## Safb2 (Scaffold attachment factor B2), Mus musculus

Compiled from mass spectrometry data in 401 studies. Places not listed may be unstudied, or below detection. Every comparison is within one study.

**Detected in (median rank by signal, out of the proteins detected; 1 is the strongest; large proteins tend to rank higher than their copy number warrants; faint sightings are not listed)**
- kidney glomerulus; #240 of 8800 (1 study)
- hepatoma cells; #310 of 8600 (1 study)
- cone photoreceptors; #230 of 1100 (1 study)
- lung adenocarcinoma cells; #540 of 5500 (1 study)
- spleen B cells; #580 of 5900 (2 studies, 540 to 630)
- colon epithelium (Mus musculus with Citrobacter rodentium); #660 of 6300 (1 study)
- MIN6 cells; #890 of 8300 (1 study)
- Th2 cells; #840 of 7200 (2 studies, 690 to 1000)
- mast cells; #810 of 6600 (1 study)
- blood progenitor cells; #920 of 8300 (1 study)
- ovary; #850 of 6900 (2 studies, 580 to 1100)
- rod photoreceptors; #340 of 1100 (1 study)
- B cells; #810 of 6000 (3 studies, 760 to 1000)
- naive CD4+ T cells; #710 of 4200 (2 studies, 620 to 810)
- peritoneal exudate cells; #770 of 4700 (1 study)
- pancreatic cancer cells; #940 of 7100 (1 study)
- retina; #780 of 4800 (5 studies, 540 to 2900)
- activated splenocytes; #850 of 5000 (1 study)
- naive CD8+ T cells; #840 of 4700 (2 studies, 560 to 1100)
- MutuDC cells; #1000 of 6400 (1 study)
- posterior presomitic mesoderm; #1100 of 7400 (1 study)
- J774A.1 cells; #990 of 5900 (1 study)
- peritoneal mast cells; #890 of 4700 (1 study)
- marginal zone B cells; #940 of 4900 (1 study)
- splenic marginal zone B cells; #940 of 4900 (1 study)
- bone marrow inflammatory monocytes; #1100 of 6700 (1 study)
- microglia; #1100 of 6300 (7 studies, 820 to 2800)
- AML cells; #1000 of 5600 (1 study)
- anterior presomitic mesoderm; #1200 of 7500 (1 study)
- bone marrow pro/pre-B cells; #890 of 4200 (1 study)
- dorsal root ganglion macrophages; #590 of 1900 (1 study)
- lymph node T cells; #1200 of 7000 (1 study)
- MH22a cells; #1100 of 6300 (1 study)
- embryo head; #1200 of 7400 (1 study)
- cytotoxic T cells; #1100 of 6600 (5 studies, 840 to 1300)
- hepatocytes; #1100 of 6600 (3 studies, 480 to 2300)
- induced regulatory T cells; #860 of 3800 (1 study)
- intestinal epithelial cells; #1200 of 7300 (1 study)
- somites; #1200 of 7500 (1 study)
- Ba/F3 cells; #1000 of 5300 (2 studies, 880 to 1200)
- IMG microglial cells; #1300 of 7700 (2 studies, 1000 to 1600)
- spleen; #1200 of 6600 (11 studies, middle half 1100 to 1800)
- activated CD4+ T cells; #1000 of 4600 (2 studies, 830 to 1200)
- CD4+ T cells; #1300 of 6600 (8 studies, middle half 990 to 1700)
- thymus; #1400 of 7800 (3 studies, 760 to 1700)
- B16-F10 cells; #1400 of 7400 (1 study)
- pancreatic epithelial cells; #1200 of 5400 (1 study)
- macrophages; #1200 of 5500 (2 studies, 1100 to 1300)
- Neuro-2a cells; #1300 of 6900 (3 studies, 670 to 3200)
- BMA3.1A7 cells; #1200 of 5500 (1 study)
- T cells; #1300 of 6100 (3 studies, 1200 to 2100)
- activated B cells; #1500 of 7800 (2 studies, 860 to 2100)
- KP-1 cells; #1100 of 3600 (1 study)
- colon; #1500 of 7500 (5 studies, 800 to 2700)
- Paneth cells; #1200 of 4600 (1 study)
- Paneth cells (Mus musculus with Salmonella enterica); #1200 of 4600 (1 study)
- tenocytes; #1500 of 6200 (1 study)
- C2C12 cells; #1500 of 6100 (2 studies, 1400 to 1500)
- RAW264.7 cells; #1400 of 5100 (4 studies, 1300 to 1500)
- inhibitory forebrain neurons; #1200 of 3800 (1 study)
- Th17 cells; #1600 of 6000 (1 study)
- CD8+ T cells; #1600 of 6600 (13 studies, middle half 1300 to 1900)
- calvaria; #1400 of 4600 (1 study)
- liver sinusoidal endothelial cells; #1700 of 6500 (1 study)
- gonadal white adipocytes; #1800 of 7600 (1 study)
- immortalized bone marrow-derived macrophages; #1400 of 4400 (5 studies, 470 to 2100)
- astrocytes; #1700 of 6200 (1 study)
- spinal cord macrophages; #1900 of 8400 (1 study)
- testis; #1800 of 7200 (5 studies, 640 to 4200)
- forebrain excitatory neurons; #1500 of 4700 (1 study)
- bone marrow neutrophils; #1400 of 4100 (2 studies, 970 to 1900)
- leukemia stem cells; #1800 of 6100 (2 studies, 1000 to 2500)
- muscle stem cells; #1700 of 5900 (2 studies, 520 to 2900)
- ML-1 cells; #1900 of 7000 (1 study)
- splenic red pulp macrophages; #1800 of 6400 (1 study)
- peritoneal macrophages; #1900 of 6800 (1 study)
- preMegE bone marrow progenitors; #1500 of 4200 (1 study)
- immortalized macrophages; #1600 of 4900 (1 study)
- glomeruli; #2300 of 9700 (1 study)
- colon epithelial cells; #1800 of 5800 (4 studies, 810 to 2900)
- spermatogonia; #2000 of 7300 (1 study)
- bone marrow-derived macrophages; #1900 of 6100 (9 studies, middle half 1700 to 2600)
- hematopoietic progenitor cells; #1900 of 6600 (1 study)
- spermatocytes; #2000 of 7000 (1 study)
- NIH-3T3 cells; #1900 of 6200 (4 studies, 610 to 3700)
- liver-recruited macrophages; #1700 of 4600 (1 study)
- Hepa 1-6 cells; #2100 of 7800 (1 study)
- preCFU-E bone marrow progenitors; #1600 of 4400 (1 study)
- natural killer cells; #1700 of 4600 (2 studies, 1600 to 1800)
- lineage-negative bone marrow cells; #1600 of 4000 (1 study)
- intestinal crypts; #1600 of 3800 (2 studies, 1000 to 2100)
- podocytes; #2200 of 7400 (1 study)
- BV-2 cells; #2000 of 6200 (3 studies, 830 to 2400)
- neural retina; #2100 of 6200 (2 studies, 1100 to 3000)
- spinal cord stem cell cultures; #1800 of 4900 (1 study)
- forebrain; #2300 of 7600 (1 study)
- muscle; #1600 of 3500 (1 study)
- pancreatic islets; #2200 of 7200 (4 studies, 1300 to 3100)
- γδT17 cells; #2100 of 6100 (1 study)
- Hoxb8-derived macrophages; #1900 of 5100 (2 studies, 1500 to 2300)
- renal proximal tubule cells; #1200 of 2000 (1 study)
- pancreatic cancer organoids; #1900 of 5100 (1 study)
- mini-oocytes; #2100 of 6000 (1 study)
- hypothalamus; #2100 of 6200 (2 studies, 1700 to 2600)
- pre-B cells; #1500 of 3000 (2 studies)
- kidney medullary cells; #1800 of 4200 (1 study)
- embryonic stem cells; #2000 of 5000 (19 studies, middle half 1700 to 2500)
- blood basophils; #1700 of 3700 (1 study)
- glomerulus; #2200 of 6200 (4 studies, 1900 to 2600)
- right ventricle; #2000 of 4900 (1 study)
- neuroblastoma tumor; #2600 of 8200 (2 studies, 2500 to 2600)
- intestine; #2500 of 7600 (3 studies, 2400 to 3200)
- CGR8 cells; #2200 of 6000 (1 study)
- round spermatids; #2300 of 6100 (2 studies, 2100 to 2400)
- cultured microglia; #2400 of 7000 (1 study)
- fibroblasts; #2300 of 6400 (2 studies, 2000 to 2600)
- kidney tubules; #2300 of 6100 (2 studies, 1600 to 2900)
- bEnd.3 cells; #2200 of 5300 (2 studies, 1400 to 2900)
- neocortex; #2100 of 5100 (1 study)
- cancer-associated fibroblasts; #2200 of 5500 (1 study)
- femur; #2400 of 6200 (1 study)
- mIMCD-3 cells; #2200 of 5100 (2 studies, 1900 to 2400)
- heart; #2300 of 5700 (4 studies, 1300 to 4100)
- N9 microglia; #2400 of 6300 (1 study)
- spinal cord neural stem cells; #2200 of 5400 (1 study)
- head; #2400 of 5800 (1 study)
- pericytes; #2200 of 5000 (1 study)
- blastocyst; #2100 of 4400 (3 studies, 1900 to 2800)
- embryonic fibroblasts; #2600 of 6400 (13 studies, middle half 2300 to 3100)
- gastric epithelial cells; #2200 of 4400 (1 study)
- Y1 cells; #1900 of 3400 (1 study)
- cerebellum; #2700 of 6700 (4 studies, 1600 to 3700)
- KPK cells; #2000 of 3700 (1 study)
- bone marrow monocytes; #2100 of 4100 (1 study)
- Hoxb8-FL cells; #1700 of 2600 (1 study)
- cerebral cortex; #2800 of 7000 (5 studies, 1400 to 3100)
- cerebral microvessels; #1600 of 2300 (1 study)
- liver; #2500 of 5700 (50 studies, middle half 2000 to 3100)
- large intestine; #2900 of 7300 (1 study)
- small intestine epithelium; #2400 of 4900 (1 study)
- kidney; #2600 of 5900 (17 studies, middle half 1700 to 3500)
- forearm bone; #2700 of 6400 (1 study)
- blood myeloid cells; #2600 of 6000 (1 study)
- quadriceps muscle; #2200 of 4000 (1 study)
- AML12 cells; #2600 of 5800 (2 studies, 2200 to 3000)
- LLC cells; #2500 of 5500 (1 study)
- neural stem cells; #2800 of 6500 (2 studies, 2200 to 3400)
- lung neutrophils; #2300 of 4200 (1 study)
- cortical GFP-negative cells; #2200 of 3900 (2 studies, 2100 to 2300)
- lung tumor; #2500 of 5000 (2 studies, 1600 to 3400)
- thoracic aorta; #3100 of 7900 (1 study)
- B16 cells; #2700 of 5600 (1 study)
- NSC-34 cells; #2800 of 6300 (1 study)
- lung; #2900 of 6400 (12 studies, middle half 2100 to 3400)
- small intestine; #2600 of 5200 (1 study)
- striatum; #3200 of 7800 (3 studies, 2700 to 3600)
- epididymal white adipose tissue; #2700 of 5500 (2 studies, 2600 to 2800)
- cortical neurons (Mus musculus with West Nile virus); #2600 of 4800 (1 study)
- gastruloids; #2600 of 5000 (1 study)
- pelvis; #2900 of 6100 (1 study)
- intestinal organoids; #2500 of 4600 (1 study)
- Hoxb8 progenitor cells; #2600 of 4800 (1 study)
- bone marrow-derived dendritic cells; #2100 of 3200 (1 study)
- CLU177 cells; #2400 of 4100 (1 study)
- full-grown oocytes; #2400 of 4200 (1 study)
- small cell lung cancer cells; #2900 of 5700 (1 study)
- spleen T cells; #2200 of 3300 (1 study)
- primary myoblasts; #2500 of 4100 (1 study)
- MEF cells; #2800 of 5100 (1 study)
- pancreas; #3300 of 7400 (2 studies, 3200 to 3500)
- hippocampus; #3200 of 6700 (8 studies, middle half 2500 to 3300)
- skin fibroblasts; #2900 of 5400 (1 study)
- pluripotent stem cells; #3300 of 7000 (1 study)
- bone marrow; #3100 of 6200 (3 studies, 1300 to 3200)
- LM3 cells; #3000 of 5800 (1 study)
- cortical astrocytes; #3300 of 6500 (1 study)
- distal colon; #3200 of 6000 (1 study)
- cardiac outflow tract; #3200 of 6200 (1 study)
- nucleus pulposus; #2700 of 4300 (1 study)
- NCU10K cells; #2500 of 3600 (1 study)
- brain; #3500 of 7100 (14 studies, middle half 2800 to 3900)
- brain endothelial cells; #3300 of 6400 (2 studies, 1700 to 4900)
- embryo; #3100 of 5400 (2 studies, 2700 to 3400)
- cortical neurons; #3300 of 6000 (5 studies, 2000 to 3900)
- proximal colon; #3300 of 5900 (1 study)
- visceral adipose tissue; #3400 of 6300 (2 studies, 2000 to 4700)
- skeletal muscle; #3700 of 7500 (2 studies, 3600 to 3800)
- alveolar macrophages; #2800 of 4000 (1 study)
- stomach; #3900 of 7700 (3 studies, 3500 to 4100)
- gonadal adipose tissue; #3500 of 6400 (1 study)
- ileum; #3500 of 6100 (1 study)
- brown adipose tissue; #3600 of 6600 (2 studies, 3000 to 4200)
- subcutaneous adipose tissue; #3500 of 6200 (2 studies, 2100 to 5000)
- preosteoclasts; #3300 of 5600 (1 study)
- lung fibroblasts; #3800 of 7100 (1 study)
- subcutaneous white adipose tissue; #4000 of 7100 (2 studies, 3400 to 4700)
- diaphragm; #3800 of 6100 (1 study)
- late 2-cell embryo; #3500 of 5200 (2 studies, 3300 to 3700)
- E0771 cells; #3800 of 6000 (1 study)
- prefrontal cortex; #4000 of 6400 (1 study)
- dorsal root ganglion; #4900 of 8800 (2 studies, 4600 to 5300)
- thalamus; #5300 of 8800 (1 study)
- primary neurons; #5500 of 9200 (1 study)

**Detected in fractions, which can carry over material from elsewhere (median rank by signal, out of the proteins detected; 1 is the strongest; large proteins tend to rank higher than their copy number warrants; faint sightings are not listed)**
- liver, pericentric heterochromatin; #180 of 2100 (1 study)
- early differentiated embryonic stem cells, chromatin; #270 of 4200 (1 study)
- embryonic stem cells, chromatin; #280 of 3400 (6 studies, 250 to 400)
- C2C12 cells, nucleus; #380 of 5800 (1 study)
- liver, nucleus; #300 of 2800 (1 study)
- epiblast stem cells, chromatin; #390 of 4000 (1 study)
- embryonic stem cells, nuclear extract; #460 of 3800 (1 study)
- brain, pericentric heterochromatin; #440 of 2800 (1 study)
- embryonic stem cells, nucleus; #670 of 4900 (2 studies, 400 to 930)
- forebrain excitatory neurons, nucleus; #450 of 2100 (1 study)
- iKras PDAC cells, RNA-bound proteins (OOPS interface); #490 of 2200 (1 study)
- J774 macrophages, light membranes; #590 of 3100 (1 study)
- pluripotent stem cells, chromatin; #800 of 5600 (1 study)
- embryonic fibroblasts, chromatin gradient fraction 2; #470 of 1900 (1 study)
- brain, nucleus; #640 of 3100 (1 study)
- leptotene/zygotene spermatocytes, chromatin; #490 of 1700 (1 study)
- liver, nuclear extract; #1800 of 6500 (1 study)
- kidney, nuclear extract; #2100 of 7200 (1 study)

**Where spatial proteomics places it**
- nucleus, non-chromatin; E14TG2a cells
- nucleus, including nuclear pore complex; cortical neurons
- nuclear pore complex/nuclear; primary neurons
- nucleus; liver

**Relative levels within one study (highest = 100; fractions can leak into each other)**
- kidney 100, liver 91, brain 46
- spleen 100, thymus 53, lung 9
- blastocyst 100, morula 77, 8-cell embryo 53, MII oocytes 48, down to late 2-cell embryo 34
- liver pericentric heterochromatin 100, liver nucleus 62, brain pericentric heterochromatin 33, brain nucleus 25
- microglia 100, BV-2 cells 16, cultured microglia 15
- cerebellum 100, hippocampus 53, cerebral cortex 48
- fractions of neural stem cells: nucleus 100, whole 18, cytosol 12

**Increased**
- blastocyst vs full-grown oocyte [blastocysts from C57BL/6J female x PWK/PhJ male mice, cultured in vitro from 8-cell embryos vs full-grown oocytes of C57BL/6J female mice]: quantified only in Blastocyst (n=2)
- DSS colitis day 10 vs healthy [decellularized extracellular matrix of colon from mice]: 2.1x (n=5)
- DSS colitis day 38 vs healthy [decellularized extracellular matrix of colon from mice]: 3x (n=5)
- wild-type C. rodentium-attached cells (6 dpi) vs uninfected [EpCAM+ colonic epithelial cells sorted from distal colon of C57BL/6 mice]: 1.4x (n=3)
- CRM12 C. rodentium-attached cells (6 dpi) vs uninfected [EpCAM+ colonic epithelial cells sorted from distal colon of C57BL/6 mice]: 1.3x (n=3)
- CYLD-deficient vs wild-type, day 4 of reprogramming [mouse embryonic fibroblasts and early iPSC colonies during reprogramming with Yamanaka factors]: 1.7x (n=3)
- 96 h vs 0 h [mouse embryonic stem cell-derived gastruloids]: 1.5x (n=3)
- wild-type Citrobacter rodentium infection vs uninfected [intestinal epithelial cells isolated from the colon of mice]: 1.6x (n=2)
- osmotic stress (sucrose 450 mosm/L, 24 h) vs control medium, both mock transfected [mouse embryonic fibroblast (MEF) cells]: 1.7x (n=5)
- osmotic stress (sucrose 450 mosm/L, 24 h) vs control medium, both Bpgm knockdown [mouse embryonic fibroblast (MEF) cells]: 1.8x (n=5)
- 4F mini-oocytes (day 21) vs in vivo fully grown oocytes [oocyte-like cells (mini-oocytes) induced in culture from mouse embryonic stem cells vs fully grown oocytes collected from ovaries of mice]: 1.9x (n=3)
- 8F mini-oocytes (day 21) vs in vivo fully grown oocytes [oocyte-like cells (mini-oocytes) induced in culture from mouse embryonic stem cells vs fully grown oocytes collected from ovaries of mice]: 1.7x (n=3)
- valinomycin with oleic acid vs valinomycin alone [mouse NIH-3T3 fibroblasts]: quantified only in Valinomycin + oleic acid (n=3)
- high-fat diet in low responders vs control diet [subcutaneous white adipose tissue of adult male C57BL/6 mice]: 3.1x (n=5)

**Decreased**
- anti-IgM (40 h) vs naive [B cells purified from lymph nodes of adult C57BL/6 mice]: 1.7x (n=3)
- anti-IgM + anti-CD40 (40 h) vs naive [B cells purified from lymph nodes of adult C57BL/6 mice]: 1.7x (n=3)
- anti-IgM + anti-CD40 + IL-4 (40 h) vs naive [B cells purified from lymph nodes of adult C57BL/6 mice]: 1.6x (n=3)
- CD3/CD28 stimulation for 48 h vs not stimulated, Foxk1 knockout [CD8+ T cells from wild-type mice]: 1.5x (n=4)
- 2i + LIF medium vs serum + LIF medium [chromatin purified by SPACE from 46C mouse embryonic stem cells]: 1.7x (n=2)
- differentiated enterocyte-like state (Wnt inhibition with IWP-2) vs crypt-like state (Wnt stimulation with CHIR99021) [mini-gut organoids grown from mouse Lgr5+ intestinal stem cells in Matrigel]: 1.6x (n=3)
- differentiated (Wnt inhibition, IWP-2) vs crypt-like (Wnt stimulation, CHIR99021) [mini-gut organoids grown in Matrigel from mouse Lgr5+ intestinal stem cells]: 1.6x (n=3)
- 32 °C vs 37 °C, both in 350 mOsm/l medium [quiescent primary lung fibroblasts from mice, grown to confluence in culture]: 1.3x (n=2)
- postnatal day 15 vs day 10 [oocytes isolated from mouse ovaries]: 2.2x (n=6)
- beta-cell Vps41 knockout vs floxed control [pancreatic islets of female mice]: 1.6x (n=3)
- 24 h 2D culture of primary hepatocytes vs whole liver [primary hepatocytes isolated from liver of adult male C57BL/6NTac mice and 2D-cultured vs liver of adult male C57BL/6NTac mice]: 3.3x (n=8)

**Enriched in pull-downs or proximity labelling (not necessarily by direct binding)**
- UV cross-linked vs non-cross-linked, wild type [RNA-bound peptides from brain cells of 12-week-old wild-type and R6/2 Huntington's disease model mice]: quantified only in WT UV (n=5)
- UV cross-linked vs non-cross-linked, R6/2 model [RNA-bound peptides from brain cells of 12-week-old wild-type and R6/2 Huntington's disease model mice]: quantified only in HD UV (n=5)
- MECP2 BioID pull-down vs luciferase BioID control [BioID streptavidin pull-downs from cultured mouse cortical neurons]: 2x (n=3)
- FUS pull-down vs control pull-down [affinity pull-downs from cultured mouse cells]: quantified only in FUS bait (n=4)
- anti-GR pull-down vs IgG pull-down, in wild-type cells [anti-GR ChIP pull-downs from mouse embryonic fibroblasts]: quantified only in wild-type GR (n=3)
- EdU pulse-chase (2 h) vs DMSO control with 2 h chase [streptavidin pull-downs of EdU-labelled DNA-bound proteins from murine polyomavirus-infected C57 mouse embryonic fibroblasts]: quantified only in Chase EdU (n=5)
- TRF2 ChIP vs IgG ChIP [ChIP pull-downs of crosslinked chromatin from mouse R1E embryonic stem cells]: 2.1x (n=4)
- Flag-SUZ12-L pull-down vs untagged Suz12 knockout [anti-FLAG pull-downs from nuclear extracts of mouse embryonic stem cells]: quantified only in SUZ12-L rescue (n=3)
- GR ChIP vs IgG ChIP, low-fat diet [anti-GR chromatin pull-downs from liver of mice on a low-fat diet vs anti-IgG chromatin pull-downs from liver of mice on a low-fat diet]: quantified only in LF GR (n=3)
- GR ChIP vs IgG ChIP, high-fat diet [anti-GR chromatin pull-downs from liver of mice on a high-fat diet vs anti-IgG chromatin pull-downs from liver of mice on a high-fat diet]: quantified only in HF GR (n=3)
- wild-type SFPQ pull-down vs empty vector [co-immunoprecipitations from mouse N2A cells expressing HA-tagged human SFPQ variants or empty vector]: 4.1x (n=4)
- altSFPQ pull-down vs empty vector [co-immunoprecipitations from mouse N2A cells expressing HA-tagged human SFPQ variants or empty vector]: 3.1x (n=4)
- NLS-truncated SFPQ pull-down vs empty vector [co-immunoprecipitations from mouse N2A cells expressing HA-tagged human SFPQ variants or empty vector]: 2.6x (n=4)
- MCM2-TurboID pull-down vs control [streptavidin pull-downs of biotinylated proteins from S-phase synchronized mouse NIH3T3 cells]: 26x (n=2)
- POLE3-TurboID pull-down vs control [streptavidin pull-downs of biotinylated proteins from S-phase synchronized mouse NIH3T3 cells]: 31x (n=2)
- POLE4-TurboID pull-down vs control [streptavidin pull-downs of biotinylated proteins from S-phase synchronized mouse NIH3T3 cells]: 8.4x (n=2)

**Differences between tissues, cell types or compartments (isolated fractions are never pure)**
- isolated brain endothelial cells vs full brain tissue [Mus musculus]: 8.4x higher (n=4)
- GFP-positive interneurons vs GFP-negative cells, both sham [Mus musculus]: 1.7x higher (n=6)
- kidney vs brain [Mus musculus]: 2.2x higher (n=2)
- kidney vs brain [Mus musculus]: 1.4x higher (n=2)
- Lgr5-high cells vs Lgr5-low cells [Mus musculus]: 1.9x higher (n=12)
- liver vs brain [Mus musculus]: 2x higher (n=2)
- lung vs liver, ZT7 [Mus musculus nuclear extract]: 3.5x lower (n=3)
- nucleus vs whole cell input [mouse neural stem cells]: 5.6x higher (n=4)
- nucleus vs cytosol [mouse neural stem cells]: 7.2x higher (n=4)
- outer nuclear layer vs photoreceptor segments, in control mice [Mus musculus]: 1.6x higher (n=6)
- thymus vs spleen [Mus musculus]: 2.1x lower (n=3)

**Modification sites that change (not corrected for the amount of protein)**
- S655 phosphorylation (Q80YR5): dexamethasone vs untreated, both insulin-stimulated [mouse 3T3-L1 adipocytes differentiated in culture]: 1.7x higher (n=4)
- S655 phosphorylation (Q80YR5): dexamethasone vs untreated, both unstimulated [mouse 3T3-L1 adipocytes differentiated in culture]: 1.9x higher (n=4)
- S95 phosphorylation (Q80YR5): chronic insulin vs untreated, both insulin-stimulated [mouse 3T3-L1 adipocytes differentiated in culture]: 1.6x higher (n=4)
- S95 phosphorylation (Q80YR5): dexamethasone vs untreated, both insulin-stimulated [mouse 3T3-L1 adipocytes differentiated in culture]: 1.5x higher (n=4)
- S95 phosphorylation (Q80YR5): dexamethasone vs untreated, both unstimulated [mouse 3T3-L1 adipocytes differentiated in culture]: 1.5x higher (n=4)
- S95 phosphorylation (Q80YR5): 32 °C vs 37 °C, both in 350 mOsm/l medium [quiescent primary lung fibroblasts from mice, grown to confluence in culture]: 1.3x lower (n=2)
- T593 phosphorylation (Q80YR5): dexamethasone vs untreated, both insulin-stimulated [mouse 3T3-L1 adipocytes differentiated in culture]: 1.6x higher (n=4)
- T593 phosphorylation (Q80YR5): dexamethasone vs untreated, both unstimulated [mouse 3T3-L1 adipocytes differentiated in culture]: 1.6x higher (n=4)